Protein abundance in parental human kucg_2 induced pluripotent stem cells [1-302 of 7876]

Whole-cell lysates of the unmodified kucg_2 human induced pluripotent stem cell line were digested and measured by label-free mass spectrometry. This is the parental line from which an inducible CRISPR interference (KRAB-dCas9) line was derived. The study used these lines to compare how much different human cell types depend on the mRNA translation machinery.

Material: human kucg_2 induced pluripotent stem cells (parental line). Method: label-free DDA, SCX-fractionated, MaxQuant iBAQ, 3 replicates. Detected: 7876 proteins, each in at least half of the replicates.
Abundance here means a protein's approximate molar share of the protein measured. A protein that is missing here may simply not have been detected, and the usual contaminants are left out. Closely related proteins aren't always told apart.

1. Histone H4 (H4C1) [P62805]: 2%
2. Histone H2A type 2-C (H2AC20/H2AC18) [Q16777]: 1.5%
3. Actin, cytoplasmic 2 (ACTG1) [P63261]: 1.3%
4. Histone H2B type 1-M (H2BC14/H2BC15/H2BC9/…) [Q99879]: 1.2%
5. Glyceraldehyde-3-phosphate dehydrogenase (GAPDH) [P04406]: 1%
6. Thymosin beta-4 (TMSB4X) [P62328]: 0.95%
7. Peptidyl-prolyl cis-trans isomerase A (PPIA) [P62937]: 0.93%
8. Tubulin alpha-1B chain (TUBA1B) [P68363]: 0.89%
9. Tubulin beta-4B chain (TUBB4B) [P68371]: 0.85%
10. Elongation factor 1-alpha 1 (EEF1A1/EEF1A1P5) [P68104]: 0.84%
11. Histone H3.3 (H3-3A/H3-5) [P84243]: 0.8%
12. Profilin-1 (PFN1) [P07737]: 0.78%
13. Nucleophosmin (NPM1) [P06748]: 0.69%
14. Heat shock protein HSP 90-beta (HSP90AB1) [P08238]: 0.65%
15. Large ribosomal subunit protein P1 (RPLP1) [P05386]: 0.63%
16. Alpha-enolase (ENO1) [P06733]: 0.63%
17. Peroxiredoxin-1 (PRDX1) [Q06830]: 0.57%
18. L-lactate dehydrogenase B chain (LDHB) [P07195]: 0.51%
19. Macrophage migration inhibitory factor (MIF) [P14174]: 0.47%
20. Cofilin-1 (CFL1) [P23528]: 0.46%
21. 14-3-3 protein zeta/delta (YWHAZ) [P63104]: 0.45%
22. Large ribosomal subunit protein P2 (RPLP2) [P05387]: 0.44%
23. Histone H1.2 (H1-2) [P16403]: 0.43%
24. 60 kDa heat shock protein, mitochondrial (HSPD1) [P10809]: 0.42%
25. Glutathione S-transferase P (GSTP1) [P09211]: 0.42%
26. Heat shock cognate 71 kDa protein (HSPA8) [P11142]: 0.41%
27. Small ribosomal subunit protein eS25 (RPS25) [P62851]: 0.41%
28. Ubiquitin-ribosomal protein eS31 fusion protein (RPS27A) [P62979]: 0.41%
29. Heterogeneous nuclear ribonucleoproteins A2/B1 (HNRNPA2B1) [P22626]: 0.41%
30. Elongation factor 2 (EEF2) [P13639]: 0.39%
31. Small ribosomal subunit protein uS11 (RPS14) [P62263]: 0.37%
32. Small ribosomal subunit protein uS13 (RPS18) [P62269]: 0.36%
33. High mobility group protein B1 (HMGB1/HMGB1P1) [P09429]: 0.36%
34. Large ribosomal subunit protein eL6 (RPL6) [Q02878]: 0.35%
35. Triosephosphate isomerase (TPI1) [P60174]: 0.34%
36. Large ribosomal subunit protein eL8 (RPL7A) [P62424]: 0.34%
37. Prothymosin alpha (PTMA) [P06454]: 0.34%
38. 14-3-3 protein epsilon (YWHAE) [P62258]: 0.32%
39. Small ribosomal subunit protein eS8 (RPS8) [P62241]: 0.32%
40. Large ribosomal subunit protein eL36 (RPL36) [Q9Y3U8]: 0.32%
41. Small ribosomal subunit protein uS12 (RPS23) [P62266]: 0.32%
42. Small ribosomal subunit protein eS28 (RPS28) [P62857]: 0.31%
43. GTP-binding nuclear protein Ran (RAN) [P62826]: 0.31%
44. Large ribosomal subunit protein uL4 (RPL4) [P36578]: 0.31%
45. Large ribosomal subunit protein uL29 (RPL35) [P42766]: 0.31%
46. Heterogeneous nuclear ribonucleoprotein D0 (HNRNPD) [Q14103]: 0.3%
47. Large ribosomal subunit protein eL18 (RPL18) [Q07020]: 0.3%
48. L-lactate dehydrogenase A chain (LDHA) [P00338]: 0.29%
49. Large ribosomal subunit protein uL23 (RPL23A) [P62750]: 0.29%
50. Small ribosomal subunit protein uS7 (RPS5) [P46782]: 0.29%
51. Heterogeneous nuclear ribonucleoprotein A1 (HNRNPA1) [P09651]: 0.28%
52. Small ribosomal subunit protein uS4 (RPS9) [P46781]: 0.28%
53. Heterogeneous nuclear ribonucleoproteins C1/C2 (HNRNPC) [P07910]: 0.28%
54. Small ribosomal subunit protein uS15 (RPS13) [P62277]: 0.28%
55. Heterogeneous nuclear ribonucleoprotein K (HNRNPK) [P61978]: 0.28%
56. High mobility group protein HMG-I/HMG-Y (HMGA1) [P17096]: 0.28%
57. Peroxiredoxin-6 (PRDX6) [P30041]: 0.28%
58. Thymosin beta-10 (TMSB10) [P63313]: 0.27%
59. Large ribosomal subunit protein uL11 (RPL12) [P30050]: 0.27%
60. Fructose-bisphosphate aldolase A (ALDOA) [P04075]: 0.27%
61. Small ribosomal subunit protein eS4, X isoform (RPS4X) [P62701]: 0.27%
62. Small ribosomal subunit protein uS9 (RPS16) [P62249]: 0.26%
63. Phosphoglycerate mutase 1 (PGAM1) [P18669]: 0.26%
64. Tubulin beta chain (TUBB) [P07437]: 0.26%
65. Small ribosomal subunit protein eS19 (RPS19) [P39019]: 0.26%
66. Small ribosomal subunit protein eS21 (RPS21) [P63220]: 0.25%
67. Large ribosomal subunit protein eL24 (RPL24) [P83731]: 0.25%
68. Nucleolin (NCL) [H7BY16]: 0.25%
69. Transketolase (TKT) [P29401]: 0.25%
70. Large ribosomal subunit protein uL24 (RPL26) [P61254]: 0.25%
71. Heterogeneous nuclear ribonucleoprotein A0 (HNRNPA0) [Q13151]: 0.25%
72. Large ribosomal subunit protein eL31 (RPL31) [P62899]: 0.24%
73. Large ribosomal subunit protein uL10 (RPLP0/RPLP0P6) [P05388]: 0.24%
74. Large ribosomal subunit protein uL18 (RPL5) [P46777]: 0.23%
75. Large ribosomal subunit protein uL15 (RPL27A) [P46776]: 0.23%
76. Large ribosomal subunit protein eL27 (RPL27) [P61353]: 0.23%
77. Large ribosomal subunit protein eL19 (RPL19) [P84098]: 0.23%
78. Eukaryotic initiation factor 4A-I (EIF4A1) [P60842]: 0.23%
79. Large ribosomal subunit protein eL15 (RPL15) [P61313]: 0.23%
80. Small ribosomal subunit protein eS7 (RPS7) [P62081]: 0.23%
81. Protein SET (SET) [Q01105]: 0.23%
82. Large ribosomal subunit protein uL14 (RPL23) [P62829]: 0.22%
83. Small ribosomal subunit protein uS3 (RPS3) [P23396]: 0.22%
84. Large ribosomal subunit protein uL2 (RPL8) [P62917]: 0.22%
85. Small ribosomal subunit protein uS8 (RPS15A) [P62244]: 0.22%
86. ADP/ATP translocase 3 (SLC25A6) [P12236]: 0.22%
87. Large ribosomal subunit protein eL33 (RPL35A) [P18077]: 0.22%
88. Large ribosomal subunit protein uL30 (RPL7) [P18124]: 0.22%
89. Large ribosomal subunit protein eL13 (RPL13) [P26373]: 0.21%
90. Small ribosomal subunit protein eS12 (RPS12) [P25398]: 0.21%
91. Ubiquitin carboxyl-terminal hydrolase isozyme L1 (UCHL1) [P09936]: 0.21%
92. Fatty acid-binding protein 5 (FABP5) [Q01469]: 0.21%
93. Prostaglandin E synthase 3 (PTGES3) [Q15185]: 0.21%
94. Heterogeneous nuclear ribonucleoprotein M (HNRNPM) [P52272]: 0.21%
95. D-3-phosphoglycerate dehydrogenase (PHGDH) [O43175]: 0.21%
96. Tropomyosin alpha-3 chain (TPM3) [P06753]: 0.21%
97. Small ribosomal subunit protein eS1 (RPS3A) [P61247]: 0.21%
98. Small ribosomal subunit protein RACK1 (RACK1) [P63244]: 0.21%
99. Large ribosomal subunit protein eL34 (RPL34) [P49207]: 0.21%
100. Protein disulfide-isomerase A3 (PDIA3) [P30101]: 0.2%
101. Large ribosomal subunit protein eL30 (RPL30) [P62888]: 0.2%
102. Nascent polypeptide-associated complex subunit alpha (NACA) [Q13765]: 0.2%
103. Serine/arginine-rich splicing factor 3 (SRSF3) [P84103]: 0.2%
104. Large ribosomal subunit protein eL14 (RPL14) [P50914]: 0.2%
105. Small ribosomal subunit protein uS17 (RPS11) [P62280]: 0.2%
106. Ribosomal protein eL42-like (RPL36AL) [Q969Q0]: 0.2%
107. Large ribosomal subunit protein uL16 (RPL10) [P27635]: 0.2%
108. Large ribosomal subunit protein eL28 (RPL28) [P46779]: 0.2%
109. Dynein light chain 1, cytoplasmic (DYNLL1) [P63167]: 0.2%
110. Stathmin (STMN1) [P16949]: 0.19%
111. Bifunctional phosphoribosylaminoimidazole carboxylase/phosphoribosylaminoimidazole succinocarboxamide synthetase (PAICS) [P22234]: 0.19%
112. Small ribosomal subunit protein uS2 (RPSA/RPSA2) [P08865]: 0.19%
113. Large ribosomal subunit protein eL32 (RPL32) [P62910]: 0.19%
114. Endoplasmic reticulum chaperone BiP (HSPA5) [P11021]: 0.19%
115. Peptidyl-prolyl cis-trans isomerase B (PPIB) [P23284]: 0.19%
116. Small ribosomal subunit protein uS5 (RPS2) [P15880]: 0.19%
117. Small ubiquitin-related modifier 2 (SUMO2/SUMO4) [P61956]: 0.19%
118. Eukaryotic translation initiation factor 5A-1 (EIF5A/EIF5AL1/EIF5A2) [P63241]: 0.18%
119. Poly(rC)-binding protein 2 (PCBP2) [Q15366]: 0.18%
120. Heat shock protein HSP 90-alpha (HSP90AA1) [P07900]: 0.18%
121. Cellular retinoic acid-binding protein 1 (CRABP1) [P29762]: 0.18%
122. Large ribosomal subunit protein uL3 (RPL3) [P39023]: 0.18%
123. 10 kDa heat shock protein, mitochondrial (HSPE1) [P61604]: 0.18%
124. Large ribosomal subunit protein uL1 (RPL10A) [P62906]: 0.18%
125. Small ribosomal subunit protein eS6 (RPS6) [P62753]: 0.18%
126. Small ribosomal subunit protein eS26 (RPS26/RPS26P11) [P62854]: 0.18%
127. Protein S100-A11 (S100A11) [P31949]: 0.18%
128. UTP--glucose-1-phosphate uridylyltransferase (UGP2) [Q16851]: 0.17%
129. Histone H1.5 (H1-5) [P16401]: 0.17%
130. Heterogeneous nuclear ribonucleoprotein U (HNRNPU) [Q00839]: 0.17%
131. Thioredoxin (TXN) [P10599]: 0.17%
132. Phosphatidylethanolamine-binding protein 1 (PEBP1) [P30086]: 0.17%
133. ATP synthase F(1) complex subunit beta, mitochondrial (ATP5F1B) [P06576]: 0.17%
134. Large ribosomal subunit protein eL21 (RPL21) [P46778]: 0.16%
135. Calreticulin (CALR) [P27797]: 0.16%
136. Signal recognition particle 14 kDa protein (SRP14) [P37108]: 0.16%
137. Isocitrate dehydrogenase [NADP] cytoplasmic (IDH1) [O75874]: 0.16%
138. Nucleoside diphosphate kinase B (NME2) [P22392]: 0.16%
139. Malate dehydrogenase, mitochondrial (MDH2) [P40926]: 0.16%
140. Stress-70 protein, mitochondrial (HSPA9) [P38646]: 0.16%
141. Large ribosomal subunit protein eL22 (RPL22) [P35268]: 0.16%
142. Signal recognition particle 9 kDa protein (SRP9) [P49458]: 0.16%
143. Enhancer of rudimentary homolog (ERH) [P84090]: 0.15%
144. Peroxiredoxin-2 (PRDX2) [P32119]: 0.15%
145. Elongation factor 1-gamma (EEF1G) [P26641]: 0.15%
146. Small nuclear ribonucleoprotein E (SNRPE) [P62304]: 0.15%
147. Large ribosomal subunit protein eL38 (RPL38) [P63173]: 0.15%
148. Cytochrome c (CYCS) [P99999]: 0.15%
149. Translationally-controlled tumor protein (TPT1) [P13693]: 0.15%
150. Malate dehydrogenase, cytoplasmic (MDH1) [P40925]: 0.15%
151. 14-3-3 protein theta (YWHAQ) [P27348]: 0.15%
152. Large ribosomal subunit protein uL5 (RPL11) [P62913]: 0.15%
153. Small nuclear ribonucleoprotein G (SNRPG/SNRPGP15) [P62308]: 0.15%
154. Adenosylhomocysteinase (AHCY) [P23526]: 0.14%
155. Calmodulin-3 (CALM3/CALM2/CALM1) [P0DP25]: 0.14%
156. Heterogeneous nuclear ribonucleoprotein H (HNRNPH1) [P31943]: 0.14%
157. Polypyrimidine tract-binding protein 1 (PTBP1) [P26599]: 0.14%
158. Serine/arginine-rich splicing factor 2 (SRSF2) [Q01130]: 0.14%
159. High mobility group protein B3 (HMGB3) [O15347]: 0.14%
160. Keratin, type II cytoskeletal 8 (KRT8) [P05787]: 0.14%
161. Small nuclear ribonucleoprotein Sm D2 (SNRPD2) [P62316]: 0.14%
162. Barrier-to-autointegration factor (BANF1) [O75531]: 0.14%
163. Heterogeneous nuclear ribonucleoprotein L (HNRNPL) [P14866]: 0.14%
164. Phosphoglycerate kinase 1 (PGK1) [P00558]: 0.14%
165. Ribosomal protein eS27-like (RPS27L) [Q71UM5]: 0.14%
166. Non-POU domain-containing octamer-binding protein (NONO) [Q15233]: 0.14%
167. Serpin H1 (SERPINH1) [P50454]: 0.14%
168. Ran-specific GTPase-activating protein (RANBP1) [P43487]: 0.14%
169. Protein disulfide-isomerase A6 (PDIA6) [Q15084]: 0.13%
170. Proliferating cell nuclear antigen (PCNA) [P12004]: 0.13%
171. Transcription intermediary factor 1-beta (TRIM28) [Q13263]: 0.13%
172. Activated RNA polymerase II transcriptional coactivator p15 (SUB1) [P53999]: 0.13%
173. Endoplasmin (HSP90B1) [P14625]: 0.13%
174. Large ribosomal subunit protein eL29 (RPL29) [P47914]: 0.13%
175. Transitional endoplasmic reticulum ATPase (VCP) [P55072]: 0.13%
176. Creatine kinase B-type (CKB) [P12277]: 0.13%
177. Tubulin-specific chaperone A (TBCA) [O75347]: 0.13%
178. Large ribosomal subunit protein uL6 (RPL9) [P32969]: 0.13%
179. ATP synthase F(1) complex subunit alpha, mitochondrial (ATP5F1A) [P25705]: 0.13%
180. Large ribosomal subunit protein eL20 (RPL18A) [Q02543]: 0.13%
181. MOB-like protein phocein (MOB4) [Q9Y3A3]: 0.13%
182. Importin subunit alpha-1 (KPNA2) [P52292]: 0.12%
183. Membrane-associated progesterone receptor component 1 (PGRMC1) [O00264]: 0.12%
184. Pyruvate kinase PKM (PKM) [P14618]: 0.12%
185. Elongation factor 1-beta (EEF1B2) [P24534]: 0.12%
186. Heterogeneous nuclear ribonucleoprotein A/B (HNRNPAB) [Q99729]: 0.12%
187. Single-stranded DNA-binding protein, mitochondrial (SSBP1) [Q04837]: 0.12%
188. Ubiquitin-conjugating enzyme E2 N (UBE2N) [P61088]: 0.12%
189. Large ribosomal subunit protein eL43 (RPL37A) [P61513]: 0.12%
190. Large ribosomal subunit protein uL13 (RPL13A) [P40429]: 0.12%
191. RPS10 [A0A1W2PQS6]: 0.12%
192. Spliceosome RNA helicase DDX39B (DDX39B) [Q13838]: 0.11%
193. Probable ATP-dependent RNA helicase DDX5 (DDX5) [P17844]: 0.11%
194. Nucleosome assembly protein 1-like 1 (NAP1L1) [P55209]: 0.11%
195. Rab GDP dissociation inhibitor beta (GDI2) [P50395]: 0.11%
196. T-complex protein 1 subunit theta (CCT8) [P50990]: 0.11%
197. Protein lin-28 homolog A (LIN28A) [Q9H9Z2]: 0.11%
198. Splicing factor, proline- and glutamine-rich (SFPQ) [P23246]: 0.11%
199. Small ribosomal subunit protein uS10 (RPS20) [P60866]: 0.11%
200. Parkinson disease protein 7 (PARK7) [Q99497]: 0.11%
201. Poly(rC)-binding protein 1 (PCBP1) [Q15365]: 0.11%
202. Histone H2AX (H2AX/H2AC1) [P16104]: 0.11%
203. X-ray repair cross-complementing protein 6 (XRCC6) [P12956]: 0.11%
204. Glucose-6-phosphate isomerase (GPI) [P06744]: 0.11%
205. DNA repair nuclease/redox regulator APEX1 (APEX1) [P27695]: 0.11%
206. Heat shock 70 kDa protein 1B (HSPA1B/HSPA1A) [P0DMV9]: 0.11%
207. Stress-induced-phosphoprotein 1 (STIP1) [P31948]: 0.11%
208. Lupus La protein (SSB) [P05455]: 0.11%
209. Keratin, type I cytoskeletal 18 (KRT18) [P05783]: 0.11%
210. Small nuclear ribonucleoprotein Sm D3 (SNRPD3) [P62318]: 0.1%
211. Importin subunit beta-1 (KPNB1) [Q14974]: 0.1%
212. Transaldolase (TALDO1) [P37837]: 0.1%
213. Myosin regulatory light chain 12A (MYL12A/MYL12B) [P19105]: 0.1%
214. Large ribosomal subunit protein uL22 (RPL17) [P18621]: 0.1%
215. Small ribosomal subunit protein eS24 (RPS24) [P62847]: 0.1%
216. Histone H2B type 2-E (H2BC21/H2BC3/H2BC17/…) [Q16778]: 0.1%
217. Serine/arginine-rich splicing factor 7 (SRSF7) [Q16629]: 0.1%
218. RNA-binding protein FUS (FUS) [P35637]: 0.1%
219. T-complex protein 1 subunit beta (CCT2) [P78371]: 0.1%
220. Coactosin-like protein (COTL1) [Q14019]: 0.1%
221. Acidic leucine-rich nuclear phosphoprotein 32 family member A (ANP32A) [P39687]: 0.1%
222. Y-box-binding protein 1 (YBX1) [P67809]: 0.1%
223. Hsc70-interacting protein (ST13/ST13P5/ST13P4) [P50502]: 0.099%
224. SERPINE1 mRNA-binding protein 1 (SERBP1) [Q8NC51]: 0.099%
225. LINE-1 type transposase domain-containing protein 1 (L1TD1) [Q5T7N2]: 0.098%
226. Insulin-like growth factor 2 mRNA-binding protein 1 (IGF2BP1) [Q9NZI8]: 0.098%
227. T-complex protein 1 subunit gamma (CCT3) [P49368]: 0.097%
228. Chromobox protein homolog 3 (CBX3) [Q13185]: 0.097%
229. RNA-binding motif protein, X chromosome (RBMX) [P38159]: 0.097%
230. Myosin light polypeptide 6 (MYL6) [P60660]: 0.097%
231. T-complex protein 1 subunit epsilon (CCT5) [P48643]: 0.097%
232. Fatty acid synthase (FASN) [P49327]: 0.097%
233. Superoxide dismutase [Cu-Zn] (SOD1) [P00441]: 0.094%
234. Annexin A5 (ANXA5) [P08758]: 0.094%
235. Microsomal glutathione S-transferase 1 (MGST1) [P10620]: 0.094%
236. Nuclear autoantigenic sperm protein (NASP) [P49321]: 0.094%
237. Deoxyuridine 5'-triphosphate nucleotidohydrolase, mitochondrial (DUT) [P33316]: 0.093%
238. Transforming protein RhoA (RHOA) [P61586]: 0.093%
239. Polyadenylate-binding protein (PABPC1) [A0A7I2YQ88]: 0.093%
240. Non-histone chromosomal protein HMG-17 (HMGN2) [P05204]: 0.093%
241. Dihydropyrimidinase-related protein 3 (DPYSL3) [Q14195]: 0.093%
242. Chloride intracellular channel protein 4 (CLIC4) [Q9Y696]: 0.093%
243. 14-3-3 protein beta/alpha (YWHAB) [P31946]: 0.091%
244. 6-phosphogluconate dehydrogenase, decarboxylating (PGD) [P52209]: 0.09%
245. Ezrin (EZR) [P15311]: 0.089%
246. Lamin-B1 (LMNB1) [P20700]: 0.089%
247. Prohibitin 1 (PHB1) [P35232]: 0.089%
248. Proliferation-associated protein 2G4 (PA2G4) [Q9UQ80]: 0.089%
249. Tubulin beta-2B chain (TUBB2B) [Q9BVA1]: 0.089%
250. Solute carrier family 2, facilitated glucose transporter member 3 (SLC2A3/SLC2A14) [P11169]: 0.088%
251. X-ray repair cross-complementing protein 5 (XRCC5) [P13010]: 0.088%
252. Filamin-A (FLNA) [P21333]: 0.088%
253. T-complex protein 1 subunit delta (CCT4) [P50991]: 0.088%
254. Serine/arginine-rich splicing factor 1 (SRSF1) [Q07955]: 0.087%
255. Vinculin (VCL) [P18206]: 0.087%
256. Small ribosomal subunit protein uS14 (RPS29) [P62273]: 0.087%
257. Transgelin (TAGLN) [Q01995]: 0.086%
258. Ubiquitin-like FUBI-ribosomal protein eS30 fusion protein (FAU) [P62861]: 0.086%
259. ADP-ribosylation factor 1 (ARF1) [P84077]: 0.084%
260. T-complex protein 1 subunit zeta (CCT6A) [P40227]: 0.084%
261. Interleukin enhancer-binding factor 3 (ILF3) [Q12906]: 0.083%
262. Elongation factor 1-delta (EEF1D) [P29692]: 0.083%
263. Costars family protein ABRACL (ABRACL) [Q9P1F3]: 0.082%
264. Interleukin enhancer-binding factor 2 (ILF2) [Q12905]: 0.082%
265. Heterogeneous nuclear ribonucleoprotein A3 (HNRNPA3) [P51991]: 0.081%
266. Serine/threonine-protein phosphatase 2A 65 kDa regulatory subunit A alpha isoform (PPP2R1A) [P30153]: 0.08%
267. Phosphoserine aminotransferase (PSAT1) [Q9Y617]: 0.08%
268. Cytochrome c oxidase subunit NDUFA4 (NDUFA4) [O00483]: 0.079%
269. Endoplasmic reticulum resident protein 29 (ERP29) [P30040]: 0.079%
270. Ras-related protein Rab-11B (RAB11B) [Q15907]: 0.078%
271. ATP-dependent RNA helicase A (DHX9) [Q08211]: 0.078%
272. Chloride intracellular channel protein 1 (CLIC1) [O00299]: 0.078%
273. Matrin-3 (MATR3) [A8MXP9]: 0.078%
274. Protein disulfide-isomerase A4 (PDIA4) [P13667]: 0.077%
275. ATP synthase F(0) complex subunit k, mitochondrial (ATP5MK) [Q96IX5]: 0.077%
276. ATP synthase F(0) complex subunit g, mitochondrial (ATP5MG) [O75964]: 0.076%
277. Cytochrome c oxidase subunit 6C (COX6C) [P09669]: 0.076%
278. T-complex protein 1 subunit alpha (TCP1) [P17987]: 0.076%
279. 14-3-3 protein eta (YWHAH) [Q04917]: 0.076%
280. Calnexin (CANX) [P27824]: 0.076%
281. 14-3-3 protein gamma (YWHAG) [P61981]: 0.076%
282. Calponin-3 (CNN3) [Q15417]: 0.075%
283. Tropomyosin alpha-1 chain (TPM1) [P09493]: 0.074%
284. Clathrin light chain A (CLTA) [P09496]: 0.074%
285. Bifunctional purine biosynthesis protein ATIC (ATIC) [P31939]: 0.073%
286. Myosin-9 (MYH9) [P35579]: 0.073%
287. Lactoylglutathione lyase (GLO1) [Q04760]: 0.073%
288. Nuclear transport factor 2 (NUTF2) [P61970]: 0.073%
289. Protein disulfide-isomerase (P4HB) [P07237]: 0.073%
290. Annexin A2 (ANXA2/ANXA2P2) [P07355]: 0.073%
291. Complement component 1 Q subcomponent-binding protein, mitochondrial (C1QBP) [Q07021]: 0.072%
292. Vimentin (VIM) [P08670]: 0.072%
293. Ubiquitin-conjugating enzyme E2 D3 (UBE2D3/UBE2D2) [P61077]: 0.072%
294. Histone H2A type 2-B (H2AC21) [Q8IUE6]: 0.072%
295. Solute carrier family 25 member 3 (SLC25A3) [Q00325]: 0.072%
296. Non-selective voltage-gated ion channel VDAC1 (VDAC1) [P21796]: 0.071%
297. Tubulin beta-6 chain (TUBB6) [Q9BUF5]: 0.07%
298. Protein transport protein Sec61 subunit gamma (SEC61G) [P60059]: 0.07%
299. Peptidyl-prolyl cis-trans isomerase FKBP1A (FKBP1A) [P62942]: 0.07%
300. Exportin-2 (CSE1L) [P55060]: 0.07%
301. Calcyclin-binding protein (CACYBP) [Q9HB71]: 0.069%
302. Thioredoxin-dependent peroxide reductase, mitochondrial (PRDX3) [P30048]: 0.069%

The most abundant proteins are histones, cytoplasmic actin and tubulins, glycolytic enzymes such as GAPDH, enolase and lactate dehydrogenase, and many ribosomal proteins and translation elongation factors. This is the usual profile of rapidly dividing cultured cells.